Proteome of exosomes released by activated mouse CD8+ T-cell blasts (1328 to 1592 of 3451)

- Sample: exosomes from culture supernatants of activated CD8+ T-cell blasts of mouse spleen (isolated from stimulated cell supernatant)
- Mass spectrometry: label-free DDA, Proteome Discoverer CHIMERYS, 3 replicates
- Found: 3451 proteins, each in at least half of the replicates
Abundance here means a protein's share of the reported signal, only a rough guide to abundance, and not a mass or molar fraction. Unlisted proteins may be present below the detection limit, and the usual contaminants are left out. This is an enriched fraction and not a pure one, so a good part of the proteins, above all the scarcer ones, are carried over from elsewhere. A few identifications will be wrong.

| Rank | Symbol | Amount (ppm) |
| --- | --- | --- |
| 1328 | Rfc4 | 45 |
| 1329 | Pdcd1 | 44 |
| 1330 | Cd244 | 44 |
| 1331 | Cul5 | 44 |
| 1332 | Slc35f2 | 44 |
| 1333 | Akap8 | 44 |
| 1334 | Rplp1 | 44 |
| 1335 | Tbc1d10b | 44 |
| 1336 | Bcap31 | 44 |
| 1337 | Nsun2 | 44 |
| 1338 | Emc1 | 44 |
| 1339 | Lamp1 | 44 |
| 1340 | Nasp | 44 |
| 1341 | Slc52a2 | 44 |
| 1342 | Tprn | 44 |
| 1343 | Vbp1 | 44 |
| 1344 | Thumpd1 | 44 |
| 1345 | Cd80 | 44 |
| 1346 | Slfn2 | 44 |
| 1347 | Rbbp4 | 44 |
| 1348 | Nsfl1c | 44 |
| 1349 | Stk38 | 44 |
| 1350 | Nfkb1 | 44 |
| 1351 | Nmt1 | 43 |
| 1352 | Ube4b | 43 |
| 1353 | Fth1 | 43 |
| 1354 | Panx1 | 43 |
| 1355 | Sh2d3c | 43 |
| 1356 | Actn1 | 43 |
| 1357 | Cand2 | 43 |
| 1358 | Snx5 | 43 |
| 1359 | Clasp2 | 43 |
| 1360 | Fubp1 | 43 |
| 1361 | Dync1li1 | 43 |
| 1362 | Nudt5 | 43 |
| 1363 | Huwe1 | 43 |
| 1364 | Fiz1 | 43 |
| 1365 | Nt5c | 43 |
| 1366 | Pld3 | 43 |
| 1367 | Rprd1b | 43 |
| 1368 | Acp1 | 43 |
| 1369 | Tle3 | 43 |
| 1370 | Atp6v1e1 | 43 |
| 1371 | Lrrc8a | 43 |
| 1372 | Plek | 42 |
| 1373 | Trap1 | 42 |
| 1374 | Tmed5 | 42 |
| 1375 | Api5 | 42 |
| 1376 | Rabep2 | 42 |
| 1377 | Ctps1 | 42 |
| 1378 | Ilk | 42 |
| 1379 | Xpnpep1 | 42 |
| 1380 | Txnip | 42 |
| 1381 | Ssr4 | 42 |
| 1382 | Dhrs13 | 41 |
| 1383 | Mtarc2 | 41 |
| 1384 | Gss | 41 |
| 1385 | Gnl3 | 41 |
| 1386 | Cdc23 | 41 |
| 1387 | Uba6 | 41 |
| 1388 | Prpf40a | 41 |
| 1389 | Eif4b | 41 |
| 1390 | Sppl2a | 41 |
| 1391 | Gsk3b | 41 |
| 1392 | Smarcd2 | 41 |
| 1393 | Qars1 | 40 |
| 1394 | Itga3 | 40 |
| 1395 | Cdk6 | 40 |
| 1396 | Plcg2 | 40 |
| 1397 | Ddx18 | 40 |
| 1398 | Adcy7 | 40 |
| 1399 | Rab5b | 40 |
| 1400 | Slc30a7 | 40 |
| 1401 | Inpp4b | 40 |
| 1402 | Serinc1 | 40 |
| 1403 | Utp20 | 40 |
| 1404 | Yipf3 | 40 |
| 1405 | Vma12 | 40 |
| 1406 | Fam3c | 40 |
| 1407 | Sf3a1 | 39 |
| 1408 | Gimap8 | 39 |
| 1409 | Vrk1 | 39 |
| 1410 | Pip5k1a | 39 |
| 1411 | Btf3 | 39 |
| 1412 | Rpl29 | 39 |
| 1413 | Elob | 39 |
| 1414 | Tnfsf14 | 39 |
| 1415 | Uchl5 | 39 |
| 1416 | Gprin3 | 39 |
| 1417 | Mtrex | 39 |
| 1418 | Gfm1 | 39 |
| 1419 | Thoc5 | 39 |
| 1420 | Acot9 | 39 |
| 1421 | Pi4k2b | 39 |
| 1422 | Ppp3r1 | 39 |
| 1423 | Hp1bp3 | 38 |
| 1424 | Gys1 | 38 |
| 1425 | Prkca | 38 |
| 1426 | Mogs | 38 |
| 1427 | Tyk2 | 38 |
| 1428 | Bop1 | 38 |
| 1429 | Parvg | 38 |
| 1430 | Klrk1 | 38 |
| 1431 | Tes | 38 |
| 1432 | Rock2 | 38 |
| 1433 | Cops6 | 38 |
| 1434 | Eif3g | 38 |
| 1435 | U2af1 | 38 |
| 1436 | Vps4a | 38 |
| 1437 | Eif3j2 | 38 |
| 1438 | Las1l | 38 |
| 1439 | Fgr | 38 |
| 1440 | Sigirr | 38 |
| 1441 | Srsf3 | 38 |
| 1442 | Riok1 | 38 |
| 1443 | Gcat | 37 |
| 1444 | Hdac1 | 37 |
| 1445 | Sec31a | 37 |
| 1446 | Ppp6r3 | 37 |
| 1447 | Dnpep | 37 |
| 1448 | Ppp2r1b | 37 |
| 1449 | Fbln1 | 37 |
| 1450 | Rnmt | 37 |
| 1451 | Lbr | 37 |
| 1452 | Ap1s1 | 37 |
| 1453 | C4b | 37 |
| 1454 | Puf60 | 37 |
| 1455 | Atrx | 37 |
| 1456 | Sltm | 37 |
| 1457 | Rbm25 | 37 |
| 1458 | Hnrnpul1 | 37 |
| 1459 | Rpl38 | 37 |
| 1460 | Tnfrsf10b | 37 |
| 1461 | Ssr1 | 37 |
| 1462 | Col1a1 | 37 |
| 1463 | Ahsa1 | 37 |
| 1464 | Tspan13 | 36 |
| 1465 | Srp68 | 36 |
| 1466 | Pes1 | 36 |
| 1467 | Slc23a2 | 36 |
| 1468 | Plxnb2 | 36 |
| 1469 | Smchd1 | 36 |
| 1470 | Skp1 | 36 |
| 1471 | Sbds | 36 |
| 1472 | Srpra | 36 |
| 1473 | Tubg1 | 36 |
| 1474 | Wipf1 | 36 |
| 1475 | Mgat2 | 36 |
| 1476 | Lrrc20 | 36 |
| 1477 | Map4k1 | 36 |
| 1478 | Polr2a | 36 |
| 1479 | Smarca5 | 35 |
| 1480 | QNG1 | 35 |
| 1481 | Mgat1 | 35 |
| 1482 | Snap23 | 35 |
| 1483 | Tgfbr2 | 35 |
| 1484 | Vamp7 | 35 |
| 1485 | Vps26b | 35 |
| 1486 | Tmem87a | 35 |
| 1487 | Scarb2 | 35 |
| 1488 | Hdlbp | 35 |
| 1489 | Brix1 | 35 |
| 1490 | Frmd8 | 35 |
| 1491 | Nap1l4 | 35 |
| 1492 | Eif2b2 | 35 |
| 1493 | Npc1 | 35 |
| 1494 | Actr3b | 35 |
| 1495 | Zfr | 34 |
| 1496 | Thap12 | 34 |
| 1497 | Cmpk1 | 34 |
| 1498 | Aco1 | 34 |
| 1499 | Smarcc2 | 34 |
| 1500 | Slc12a7 | 34 |
| 1501 | Dffa | 34 |
| 1502 | Dhcr7 | 34 |
| 1503 | Abcf1 | 34 |
| 1504 | P2ry14 | 34 |
| 1505 | Gtpbp1 | 34 |
| 1506 | Ube3a | 34 |
| 1507 | Rasa2 | 34 |
| 1508 | Gne | 34 |
| 1509 | Chmp1a | 34 |
| 1510 | Hnrnpa0 | 34 |
| 1511 | Magoh | 34 |
| 1512 | Il18r1 | 34 |
| 1513 | Arl6ip5 | 34 |
| 1514 | Reep5 | 34 |
| 1515 | Pura | 34 |
| 1516 | Nsd1 | 34 |
| 1517 | Thg1l | 34 |
| 1518 | Ppp2r5a | 34 |
| 1519 | Lypla1 | 33 |
| 1520 | Sms | 33 |
| 1521 | Cobll1 | 33 |
| 1522 | Ndrg3 | 33 |
| 1523 | Psmb9 | 33 |
| 1524 | Lman1 | 33 |
| 1525 | Snrpd3 | 33 |
| 1526 | Armc8 | 33 |
| 1527 | Taf2 | 33 |
| 1528 | Gmppb | 33 |
| 1529 | Ampd2 | 33 |
| 1530 | Fen1 | 33 |
| 1531 | Rad51 | 33 |
| 1532 | Ldb1 | 33 |
| 1533 | Smarcc1 | 33 |
| 1534 | Slc25a4 | 32 |
| 1535 | Atp5pb | 32 |
| 1536 | Septin6 | 32 |
| 1537 | Pias4 | 32 |
| 1538 | Apeh | 32 |
| 1539 | Tbc1d8b | 32 |
| 1540 | Akt2 | 32 |
| 1541 | Hat1 | 32 |
| 1542 | Wdr43 | 32 |
| 1543 | Raly | 32 |
| 1544 | Utp15 | 32 |
| 1545 | Exoc3 | 32 |
| 1546 | Mpp7 | 32 |
| 1547 | Xcl1 | 32 |
| 1548 | Smc1a | 32 |
| 1549 | Tsr1 | 32 |
| 1550 | Frs2 | 32 |
| 1551 | Gfus | 32 |
| 1552 | Stat4 | 32 |
| 1553 | Rhoh | 32 |
| 1554 | Tnpo3 | 31 |
| 1555 | Tubgcp2 | 31 |
| 1556 | Hsd17b4 | 31 |
| 1557 | Pgp | 31 |
| 1558 | Trip4 | 31 |
| 1559 | Chd1l | 31 |
| 1560 | Nol11 | 31 |
| 1561 | Rps27l | 31 |
| 1562 | Mta1 | 31 |
| 1563 | Fam78a | 31 |
| 1564 | Ndufa13 | 31 |
| 1565 | Rps6ka1 | 31 |
| 1566 | Aida | 31 |
| 1567 | Havcr2 | 31 |
| 1568 | Hm13 | 31 |
| 1569 | Clcn5 | 31 |
| 1570 | Lamp2 | 31 |
| 1571 | Pebp1 | 31 |
| 1572 | Uba2 | 31 |
| 1573 | Lum | 31 |
| 1574 | Cxcr3 | 30 |
| 1575 | Cdc123 | 30 |
| 1576 | Sh2d1a | 30 |
| 1577 | Uggt1 | 30 |
| 1578 | Ptbp3 | 30 |
| 1579 | Hvcn1 | 30 |
| 1580 | Mia2 | 30 |
| 1581 | Atp1b1 | 30 |
| 1582 | Ppat | 30 |
| 1583 | Rcc1 | 30 |
| 1584 | Itga5 | 30 |
| 1585 | Tmem201 | 30 |
| 1586 | Rad50 | 30 |
| 1587 | Ptpn22 | 30 |
| 1588 | Ndfip1 | 30 |
| 1589 | Itk | 30 |
| 1590 | Rpf2 | 30 |
| 1591 | Ecpas | 30 |
| 1592 | Tnfsf4 | 30 |